## Mus musculus Ace3, Angiotensin-converting enzyme-like protein Ace3 [D0G895]

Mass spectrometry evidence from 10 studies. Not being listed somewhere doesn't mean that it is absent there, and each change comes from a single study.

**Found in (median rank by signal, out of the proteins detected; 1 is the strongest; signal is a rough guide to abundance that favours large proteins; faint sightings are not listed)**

sperm; no. 480 of 4200 (3 studies, 440 to 660)
testis; no. 1600 of 4700 (4 studies, 650 to 3300)
round spermatids; no. 4200 of 7000 (1 study)

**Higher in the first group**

round spermatids vs late diplotene spermatocytes — sorted male germ cells from mouse testis — quantified only in Round spermatids (n=3)

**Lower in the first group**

Tmem232 knockout vs wild type — sperm from the cauda epididymis of 8-week-old male mice — 2.6-fold (n=3)
Mov10l1 conditional knockout vs littermate control — testes of adult mice — 6.5-fold (n=5)